== Protein content of CD8+ T cells flow-sorted from human peripheral blood (1 to 419 of 2097) ==

Cytotoxic CD8+ T cells were sorted by fluorescence-activated cell sorting from human peripheral blood mononuclear cells. These T cells recognise peptides presented on HLA class I and kill infected or abnormal cells using perforin and granzymes.

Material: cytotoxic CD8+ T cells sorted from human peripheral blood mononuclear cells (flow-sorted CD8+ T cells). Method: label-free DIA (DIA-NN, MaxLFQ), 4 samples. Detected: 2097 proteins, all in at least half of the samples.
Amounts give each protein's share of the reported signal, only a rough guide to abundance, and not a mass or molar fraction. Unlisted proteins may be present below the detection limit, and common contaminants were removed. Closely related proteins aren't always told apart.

Gene,Name,Amount (ppm)
ACTB/ACTG1,"Actin, cytoplasmic 1",110000
H1-4,Histone H1.4,60000
H4C1,Histone H4,57000
H2AC20/H2AC18,Histone H2A type 2-C,55000
H3-7,Histone H3-7,41000
H2BC12/H2BC4,Histone H2B type 1-K,34000
H3C1/H3-3A/H3C15,Histone H3.1,23000
VIM,Vimentin,17000
CORO1A,Coronin-1A,16000
PFN1,Profilin-1,14000
UBB/UBC/RPS27A/…,Polyubiquitin-B,13000
GAPDH,Glyceraldehyde-3-phosphate dehydrogenase,12000
HNRNPA2B1,Heterogeneous nuclear ribonucleoproteins A2/B1,8900
LDHB,L-lactate dehydrogenase B chain,7600
EEF1A1/EEF1A1P5,Elongation factor 1-alpha 1,7300
YWHAZ,14-3-3 protein zeta/delta,6800
LCP1,Plastin-2,6600
TUBA4A,Tubulin alpha-4A chain,6500
H2BC17/H2BC3,Histone H2B type 1-O,5500
TMPO,"Lamina-associated polypeptide 2, isoform alpha",5300
HSP90AA1,Heat shock protein HSP 90-alpha,5100
ALDOA,Fructose-bisphosphate aldolase A,4600
H1-5,Histone H1.5,4500
CFL1,Cofilin-1,4300
ARHGDIB,Rho GDP-dissociation inhibitor 2,4000
ANXA6,Annexin A6,3700
ENO1,Alpha-enolase,3600
ANXA1,Annexin A1,3500
TPI1,Triosephosphate isomerase,3400
YWHAB,14-3-3 protein beta/alpha,3400
PEBP1,Phosphatidylethanolamine-binding protein 1,3400
HNRNPC,Heterogeneous nuclear ribonucleoproteins C1/C2,3300
PPIA,Peptidyl-prolyl cis-trans isomerase A,3200
HNRNPK,Heterogeneous nuclear ribonucleoprotein K,2900
SUB1,Activated RNA polymerase II transcriptional coactivator p15,2800
HSPA8,Heat shock cognate 71 kDa protein,2700
AHNAK,Neuroblast differentiation-associated protein AHNAK,2600
MYL12B/MYL12A,Myosin regulatory light chain 12B,2500
HNRNPU,Heterogeneous nuclear ribonucleoprotein U,2500
CAPZA1,F-actin-capping protein subunit alpha-1,2500
HMGB1,High mobility group protein B1,2500
MSN,Moesin,2400
FLNA,Filamin-A,2400
PRDX2,Peroxiredoxin-2,2300
LDHA,L-lactate dehydrogenase A chain,2300
MYL6,Myosin light polypeptide 6,2200
TKT,Transketolase,2200
SAMHD1,Deoxynucleoside triphosphate triphosphohydrolase SAMHD1,2200
MYH9,Myosin-9,2200
LMNB1,Lamin-B1,2200
SOD1,Superoxide dismutase [Cu-Zn],2200
TXN,Thioredoxin,2200
PDIA3,Protein disulfide-isomerase A3,2100
ANXA2,Annexin A2,2100
EEF2,Elongation factor 2,2000
NPM1,Nucleophosmin,2000
SLC25A3,Solute carrier family 25 member 3,2000
SFN,14-3-3 protein sigma,2000
TUBB,Tubulin beta chain,2000
HNRNPD,Heterogeneous nuclear ribonucleoprotein D0,1900
PKM,Pyruvate kinase PKM,1900
PRDX1,Peroxiredoxin-1,1900
RAC2,Ras-related C3 botulinum toxin substrate 2,1800
MDH2,"Malate dehydrogenase, mitochondrial",1800
RPL8,Large ribosomal subunit protein uL2,1800
APEX1,DNA repair nuclease/redox regulator APEX1,1800
FER,Tyrosine-protein kinase Fer,1800
HNRNPA1,Heterogeneous nuclear ribonucleoprotein A1,1800
NCL,Nucleolin,1800
ATP5F1B,"ATP synthase F(1) complex subunit beta, mitochondrial",1700
TUBA1A,Tubulin alpha-1A chain,1700
MDH1,"Malate dehydrogenase, cytoplasmic",1700
LASP1,LIM and SH3 domain protein 1,1600
JUP,Junction plakoglobin,1600
HMGB2,High mobility group protein B2,1600
EZR,Ezrin,1600
ACTR3,Actin-related protein 3,1600
RPL22,Large ribosomal subunit protein eL22,1500
RPS3,Small ribosomal subunit protein uS3,1500
AZGP1,Zinc-alpha-2-glycoprotein,1500
ARHGDIA,Rho GDP-dissociation inhibitor 1,1500
CAP1,Adenylyl cyclase-associated protein 1,1400
FUS,RNA-binding protein FUS,1400
SLC25A5,ADP/ATP translocase 2,1400
PCBP1,Poly(rC)-binding protein 1,1400
HSPA5,Endoplasmic reticulum chaperone BiP,1400
PGK1,Phosphoglycerate kinase 1,1300
ARPC4,Actin-related protein 2/3 complex subunit 4,1300
HNRNPA3,Heterogeneous nuclear ribonucleoprotein A3,1300
RPSA,Small ribosomal subunit protein uS2,1300
ARPC1B,Actin-related protein 2/3 complex subunit 1B,1300
SFPQ,"Splicing factor, proline- and glutamine-rich",1200
CLINT1,Clathrin interactor 1,1200
RPS14,Small ribosomal subunit protein uS11,1200
LSP1,Lymphocyte-specific protein 1,1200
WDR1,WD repeat-containing protein 1,1200
RPL7,Large ribosomal subunit protein uL30,1200
HSP90AB1,Heat shock protein HSP 90-beta,1200
HLA-B,"HLA class I histocompatibility antigen, B alpha chain",1200
HSP90B1,Endoplasmin,1200
GSTO1,Glutathione S-transferase omega-1,1200
PSME1,Proteasome activator complex subunit 1,1100
GNAI2,Guanine nucleotide-binding protein G(i) subunit alpha-2,1100
COTL1,Coactosin-like protein,1100
HNRNPDL,Heterogeneous nuclear ribonucleoprotein D-like,1100
ANP32A,Acidic leucine-rich nuclear phosphoprotein 32 family member A,1100
TALDO1,Transaldolase,1100
ATP5F1A,"ATP synthase F(1) complex subunit alpha, mitochondrial",1100
GGCT,Gamma-glutamylcyclotransferase,1100
CLIC1,Chloride intracellular channel protein 1,1100
XRCC6,X-ray repair cross-complementing protein 6,1100
RPS7,Small ribosomal subunit protein eS7,1000
IL16,Pro-interleukin-16,1000
YWHAQ,14-3-3 protein theta,1000
RAN,GTP-binding nuclear protein Ran,1000
RPS6,Small ribosomal subunit protein eS6,1000
GLUD1,"Glutamate dehydrogenase 1, mitochondrial",990
LMNB2,Lamin-B2,990
HSPD1,"60 kDa heat shock protein, mitochondrial",980
RPL13,Large ribosomal subunit protein eL13,980
RACK1,Small ribosomal subunit protein RACK1,980
CS,"Citrate synthase, mitochondrial",980
GNB1/GNB2,Guanine nucleotide-binding protein G(I)/G(S)/G(T) subunit beta-1,980
CTSD,Cathepsin D,970
CALR,Calreticulin,970
RAP1B,Ras-related protein Rap-1b,960
SERPINB9,Serpin B9,960
H2AZ1/H2AZ2,Histone H2A.Z,960
TRIM28,Transcription intermediary factor 1-beta,960
RPL29,Large ribosomal subunit protein eL29,950
RPL31,Large ribosomal subunit protein eL31,950
RPS8,Small ribosomal subunit protein eS8,940
PSMA6,Proteasome subunit alpha type-6,940
RPL19,Large ribosomal subunit protein eL19,920
RPL28,Large ribosomal subunit protein eL28,900
HMGA1,High mobility group protein HMG-I/HMG-Y,880
H2AC21,Histone H2A type 2-B,880
EIF4A1,Eukaryotic initiation factor 4A-I,880
SEPTIN7,Septin-7,870
EWSR1,RNA-binding protein EWS,860
HCLS1,Hematopoietic lineage cell-specific protein,850
HNRNPM,Heterogeneous nuclear ribonucleoprotein M,850
NUP205,Nuclear pore complex protein Nup205,840
TUBB4B,Tubulin beta-4B chain,830
NHERF1,Na(+)/H(+) exchange regulatory cofactor NHE-RF1,820
S100A4,Protein S100-A4,810
ACAA2,"3-ketoacyl-CoA thiolase, mitochondrial",810
RPS3A,Small ribosomal subunit protein eS1,810
PDCD4,Programmed cell death protein 4,800
PSMB1,Proteasome subunit beta type-1,800
KPNB1,Importin subunit beta-1,800
G6PD,Glucose-6-phosphate 1-dehydrogenase,790
CAPZB,F-actin-capping protein subunit beta,790
GDI2,Rab GDP dissociation inhibitor beta,770
HNRNPH1,Heterogeneous nuclear ribonucleoprotein H,770
ARPC2,Actin-related protein 2/3 complex subunit 2,770
PGAM1,Phosphoglycerate mutase 1,770
RPL7A,Large ribosomal subunit protein eL8,760
VDAC2,Non-selective voltage-gated ion channel VDAC2,760
PSMA1,Proteasome subunit alpha type-1,750
PIP4K2A,Phosphatidylinositol 5-phosphate 4-kinase type-2 alpha,750
RPS9,Small ribosomal subunit protein uS4,750
PHB1,Prohibitin 1,740
HP1BP3,Heterochromatin protein 1-binding protein 3,740
S100A6,Protein S100-A6,730
SRSF3,Serine/arginine-rich splicing factor 3,730
PCBP2,Poly(rC)-binding protein 2,730
ANXA5,Annexin A5,730
ACO2,"Aconitate hydratase, mitochondrial",720
ACTR2,Actin-related protein 2,720
TUFM,"Elongation factor Tu, mitochondrial",720
RPS13,Small ribosomal subunit protein uS15,720
RBMX,"RNA-binding motif protein, X chromosome",710
LGALS7,Galectin-7,710
SFXN1,Sideroflexin-1,710
DDX17,Probable ATP-dependent RNA helicase DDX17,710
PLEC,Plectin,710
RPL13A,Large ribosomal subunit protein uL13,700
ANXA11,Annexin A11,700
RPS18,Small ribosomal subunit protein uS13,690
PTPRC,Receptor-type tyrosine-protein phosphatase C,690
MECP2,Methyl-CpG-binding protein 2,690
SRSF6,Serine/arginine-rich splicing factor 6,680
HNRNPL,Heterogeneous nuclear ribonucleoprotein L,680
RPS4X,"Small ribosomal subunit protein eS4, X isoform",670
SEPTIN9,Septin-9,670
TES,Testin,660
RPS11,Small ribosomal subunit protein uS17,660
TPM3,Tropomyosin alpha-3 chain,660
PTMA,Prothymosin alpha,650
RPL11,Large ribosomal subunit protein uL5,650
HLA-A,"HLA class I histocompatibility antigen, A alpha chain",640
TRAP1,"Heat shock protein 75 kDa, mitochondrial",640
MT-CO2,Cytochrome c oxidase subunit 2,630
ARG1,Arginase-1,630
GPI,Glucose-6-phosphate isomerase,620
TAGLN2,Transgelin-2,620
PSMA7,Proteasome subunit alpha type-7,610
RPL23A,Large ribosomal subunit protein uL23,610
RPL15,Large ribosomal subunit protein eL15,610
SUMO2,Small ubiquitin-related modifier 2,600
RAB1B,Ras-related protein Rab-1B,600
YBX1,Y-box-binding protein 1,600
EEF1G,Elongation factor 1-gamma,600
PSMA4,Proteasome subunit alpha type-4,590
CNN2,Calponin-2,590
HEXA,Beta-hexosaminidase subunit alpha,590
SERPINB1,Leukocyte elastase inhibitor,590
HSPA9,"Stress-70 protein, mitochondrial",590
ACTN4,Alpha-actinin-4,590
ACLY,ATP-citrate synthase,580
PRDX3,"Thioredoxin-dependent peroxide reductase, mitochondrial",580
FBL,rRNA 2'-O-methyltransferase fibrillarin,570
RPL17,Large ribosomal subunit protein uL22,570
RPL10A,Large ribosomal subunit protein uL1,570
YWHAE,14-3-3 protein epsilon,570
RPL6,Large ribosomal subunit protein eL6,560
PHB2,Prohibitin-2,560
YWHAG,14-3-3 protein gamma,560
ANP32B,Acidic leucine-rich nuclear phosphoprotein 32 family member B,560
RPLP0,Large ribosomal subunit protein uL10,550
EIF5A,Eukaryotic translation initiation factor 5A-1,550
IFI16,Gamma-interferon-inducible protein 16,550
PSMB4,Proteasome subunit beta type-4,550
CAT,Catalase,550
RPS25,Small ribosomal subunit protein eS25,550
CCT5,T-complex protein 1 subunit epsilon,540
SET,Protein SET,540
SRRT,Serrate RNA effector molecule homolog,540
CCT8,T-complex protein 1 subunit theta,540
RPL4,Large ribosomal subunit protein uL4,540
PA2G4,Proliferation-associated protein 2G4,540
CALM1/CALM2/CALM3,Calmodulin-1,530
UBA1,Ubiquitin-like modifier-activating enzyme 1,530
PARP1,Poly [ADP-ribose] polymerase 1,530
RPL18,Large ribosomal subunit protein eL18,530
GIMAP1,GTPase IMAP family member 1,530
SND1,Staphylococcal nuclease domain-containing protein 1,530
FUBP1,Far upstream element-binding protein 1,530
PTBP1,Polypyrimidine tract-binding protein 1,530
RPL23,Large ribosomal subunit protein uL14,530
PAXX,Protein PAXX,530
GSR,"Glutathione reductase, mitochondrial",530
SDHA,"Succinate dehydrogenase [ubiquinone] flavoprotein subunit, mitochondrial",530
SRSF2,Serine/arginine-rich splicing factor 2,530
LMNA,Prelamin-A/C,520
TCP1,T-complex protein 1 subunit alpha,520
KHDRBS1,"KH domain-containing, RNA-binding, signal transduction-associated protein 1",520
TLN1,Talin-1,510
HLA-C,"HLA class I histocompatibility antigen, C alpha chain",510
HNRNPA0,Heterogeneous nuclear ribonucleoprotein A0,510
GIMAP4,GTPase IMAP family member 4,500
RHOG,Rho-related GTP-binding protein RhoG,500
RPL26,Large ribosomal subunit protein uL24,500
HDGF,Hepatoma-derived growth factor,500
PSMB9,Proteasome subunit beta type-9,490
APEH,Acylamino-acid-releasing enzyme,490
EIF3G,Eukaryotic translation initiation factor 3 subunit G,490
RPL27,Large ribosomal subunit protein eL27,490
PSME2,Proteasome activator complex subunit 2,490
COX4I1,"Cytochrome c oxidase subunit 4 isoform 1, mitochondrial",480
STIP1,Stress-induced-phosphoprotein 1,480
DDX39B,Spliceosome RNA helicase DDX39B,480
RNH1,Ribonuclease inhibitor,480
CCT4,T-complex protein 1 subunit delta,480
SEPTIN6,Septin-6,480
RPS26,Small ribosomal subunit protein eS26,480
SH3BGRL3,SH3 domain-binding glutamic acid-rich-like protein 3,480
AKR1B1,Aldo-keto reductase family 1 member B1,470
RPL5,Large ribosomal subunit protein uL18,470
EIF4B,Eukaryotic translation initiation factor 4B,470
RPL35A,Large ribosomal subunit protein eL33,470
RAB11B,Ras-related protein Rab-11B,470
RPS23,Small ribosomal subunit protein uS12,460
CLTC,Clathrin heavy chain 1,450
CAPN1,Calpain-1 catalytic subunit,450
HK1,Hexokinase-1,450
RPL30,Large ribosomal subunit protein eL30,450
RPL3,Large ribosomal subunit protein uL3,450
TOR1AIP1,Torsin-1A-interacting protein 1,450
ARPC3,Actin-related protein 2/3 complex subunit 3,450
TAPBP,Tapasin,450
DBNL,Drebrin-like protein,450
EEF1D,Elongation factor 1-delta,440
NACA,"Nascent polypeptide-associated complex subunit alpha, muscle-specific form",440
EHD4,EH domain-containing protein 4,440
DHX9,ATP-dependent RNA helicase A,440
H1-10,Histone H1.10,440
PGM2,Phosphopentomutase,430
CDC42,Cell division control protein 42 homolog,430
AK2,"Adenylate kinase 2, mitochondrial",430
LAMP1,Lysosome-associated membrane glycoprotein 1,430
BLMH,Bleomycin hydrolase,430
IQGAP1,Ras GTPase-activating-like protein IQGAP1,430
PPIB,Peptidyl-prolyl cis-trans isomerase B,420
WAS,Actin nucleation-promoting factor WAS,420
LCK,Tyrosine-protein kinase Lck,420
RPS19,Small ribosomal subunit protein eS19,420
PARK7,Parkinson disease protein 7,420
XRCC5,X-ray repair cross-complementing protein 5,420
CCT2,T-complex protein 1 subunit beta,420
SSB,Lupus La protein,420
ALDH9A1,4-trimethylaminobutyraldehyde dehydrogenase,410
ARPC5,Actin-related protein 2/3 complex subunit 5,410
VDAC1,Non-selective voltage-gated ion channel VDAC1,410
DPP7,Dipeptidyl peptidase 2,410
UQCRFS1,"Cytochrome b-c1 complex subunit Rieske, mitochondrial",410
GATD3,"Glutamine amidotransferase-like class 1 domain-containing protein 3, mitochondrial",410
SQOR,"Sulfide:quinone oxidoreductase, mitochondrial",410
EIF2S3,Eukaryotic translation initiation factor 2 subunit 3,410
PTPN6,Tyrosine-protein phosphatase non-receptor type 6,400
SRSF1,Serine/arginine-rich splicing factor 1,400
RPS5,Small ribosomal subunit protein uS7,400
RPS2,Small ribosomal subunit protein uS5,400
ANXA7,Annexin A7,400
GSTP1,Glutathione S-transferase P,400
NOL10,Nucleolar protein 10,400
PRDX5,"Peroxiredoxin-5, mitochondrial",400
RPL27A,Large ribosomal subunit protein uL15,400
ESD,S-formylglutathione hydrolase,400
ST13,Hsc70-interacting protein,390
UQCRC2,"Cytochrome b-c1 complex subunit 2, mitochondrial",390
RPS20,Small ribosomal subunit protein uS10,390
PTGES3,Prostaglandin E synthase 3,390
HADHB,"Trifunctional enzyme subunit beta, mitochondrial",390
SRSF7,Serine/arginine-rich splicing factor 7,390
RPL14,Large ribosomal subunit protein eL14,390
PSMB10,Proteasome subunit beta type-10,390
PPA2,"Inorganic pyrophosphatase 2, mitochondrial",390
ITGB2,Integrin beta-2,380
GSTK1,Glutathione S-transferase kappa 1,380
LYZ,Lysozyme C,380
RPS16,Small ribosomal subunit protein uS9,380
RCC2,Protein RCC2,380
NOP58,Nucleolar protein 58,380
LCP2,Lymphocyte cytosolic protein 2,380
SNRNP200,U5 small nuclear ribonucleoprotein 200 kDa helicase,380
RAB8B,Ras-related protein Rab-8B,380
RPL12,Large ribosomal subunit protein uL11,370
DENND1A,DENN domain-containing protein 1A,370
PRPF19,Pre-mRNA-processing factor 19,370
APMAP,Adipocyte plasma membrane-associated protein,370
NAP1L4,Nucleosome assembly protein 1-like 4,370
ACAP1,"Arf-GAP with coiled-coil, ANK repeat and PH domain-containing protein 1",370
BIN2,Bridging integrator 2,370
UBTF,Nucleolar transcription factor 1,370
GANAB,Neutral alpha-glucosidase AB,370
HSPE1,"10 kDa heat shock protein, mitochondrial",370
CNDP2,Cytosolic non-specific dipeptidase,370
RHOA,Transforming protein RhoA,360
POF1B,Protein POF1B,360
HSPA1A/HSPA1B,Heat shock 70 kDa protein 1A,360
PSMA5,Proteasome subunit alpha type-5,360
P4HB,Protein disulfide-isomerase,360
PKP1,Plakophilin-1,360
IDH2,"Isocitrate dehydrogenase [NADP], mitochondrial",360
UBE2N,Ubiquitin-conjugating enzyme E2 N,360
SSR1,Translocon-associated protein subunit alpha,360
RBBP4,Histone-binding protein RBBP4,360
ARF3/ARF1,ADP-ribosylation factor 3,350
FERMT3,Fermitin family homolog 3,350
VCP,Transitional endoplasmic reticulum ATPase,350
DECR1,"2,4-dienoyl-CoA reductase [(3E)-enoyl-CoA-producing], mitochondrial",350
PGD,"6-phosphogluconate dehydrogenase, decarboxylating",350
CD47,Leukocyte surface antigen CD47,350
EIF4A3,Eukaryotic initiation factor 4A-III,350
ALOX5AP,Arachidonate 5-lipoxygenase-activating protein,350
RPA1,Replication protein A 70 kDa DNA-binding subunit,340
GBP1,Guanylate-binding protein 1,340
HNRNPF,Heterogeneous nuclear ribonucleoprotein F,340
GLOD4,Glyoxalase domain-containing protein 4,340
NOP56,Nucleolar protein 56,340
MATR3,Matrin-3,340
TMA7,Translation machinery-associated protein 7,330
DLAT,"Dihydrolipoyllysine-residue acetyltransferase component of pyruvate dehydrogenase complex, mitochondrial",330
CCT6A,T-complex protein 1 subunit zeta,330
BUB3,Mitotic checkpoint protein BUB3,330
HNRNPUL2,Heterogeneous nuclear ribonucleoprotein U-like protein 2,330
EIF6,Eukaryotic translation initiation factor 6,330
EVL,Ena/VASP-like protein,330
ATP5F1C,"ATP synthase F(1) complex subunit gamma, mitochondrial",330
ELP5,Elongator complex protein 5,330
TPP1,Tripeptidyl-peptidase 1,330
DAZAP1,DAZ-associated protein 1,330
ASAH1,Acid ceramidase,320
DEK,Protein DEK,320
PSMA2,Proteasome subunit alpha type-2,320
RALY,RNA-binding protein Raly,320
NSFL1C,NSFL1 cofactor p47,320
RECQL,ATP-dependent DNA helicase Q1,320
SEPTIN1,Septin-1,320
RPL34,Large ribosomal subunit protein eL34,320
MAGOH/MAGOHB,Protein mago nashi homolog,320
C1QBP,"Complement component 1 Q subcomponent-binding protein, mitochondrial",320
PSMB2,Proteasome subunit beta type-2,320
MACROH2A1,Core histone macro-H2A.1,320
CAPNS1,Calpain small subunit 1,320
ETFA,"Electron transfer flavoprotein subunit alpha, mitochondrial",320
GOLGA3,Golgin subfamily A member 3,320
EIF2S1,Eukaryotic translation initiation factor 2 subunit 1,320
ILF3,Interleukin enhancer-binding factor 3,320
SSBP1,"Single-stranded DNA-binding protein, mitochondrial",310
RPL10,Large ribosomal subunit protein uL16,310
DNAJC8,DnaJ homolog subfamily C member 8,310
CORO7,Coronin-7,310
EHD1,EH domain-containing protein 1,310
USP14,Ubiquitin carboxyl-terminal hydrolase 14,310
SIPA1,Signal-induced proliferation-associated protein 1,310
OGDH,2-oxoglutarate dehydrogenase complex component E1,310
EIF3C,Eukaryotic translation initiation factor 3 subunit C,310
HCK,Tyrosine-protein kinase HCK,310
APRT,Adenine phosphoribosyltransferase,310
RBM3,RNA-binding protein 3,310
ELAVL1,ELAV-like protein 1,310
CD3E,T-cell surface glycoprotein CD3 epsilon chain,310
UBE2I,SUMO-conjugating enzyme UBC9,310
HNRNPR,Heterogeneous nuclear ribonucleoprotein R,310
LBR,Delta(14)-sterol reductase LBR,310
APBB1IP,Amyloid beta A4 precursor protein-binding family B member 1-interacting protein,310

The top of the list resembles that of other resting lymphocytes: histones, actin, vimentin, coronin-1A and glycolytic enzymes. Annexin A1 and SAMHD1, both abundant in T cells, are also prominent.